POLR2A, DNA-directed RNA polymerase subunit, Sus scrofa

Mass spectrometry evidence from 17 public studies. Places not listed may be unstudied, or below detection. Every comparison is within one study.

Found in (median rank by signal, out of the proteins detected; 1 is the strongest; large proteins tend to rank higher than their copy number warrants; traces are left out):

left atrium: #950 of 5200 (1 study)
right atrium: #1000 of 5200 (1 study)
right ventricle: #1100 of 5000 (1 study)
left ventricle: #1100 of 5000 (1 study)
anterior pituitary cells: #1200 of 6400 (1 study)
cecum: #1200 of 3500 (1 study)
granulosa cells: #1400 of 3700 (2 studies, 1100 to 1700)
pancreatic ductal organoids: #2100 of 8300 (1 study)
peripheral blood mononuclear cells: #1400 of 2800 (1 study)
lung: #1400 of 2800 (2 studies, 520 to 2400)
endometrium: #2100 of 5100 (1 study)
jejunum: #1800 of 3500 (1 study)
liver: #2300 of 5600 (1 study)
pancreas: #2700 of 6500 (2 studies, 2500 to 2900)
lung: #3000 of 6100 (1 study)
proximal colon: #2300 of 3500 (1 study)
lung lower lobe: #2200 of 3200 (1 study)
caudate nucleus: #3300 of 5100 (1 study)
longissimus dorsi muscle: #3400 of 5100 (1 study)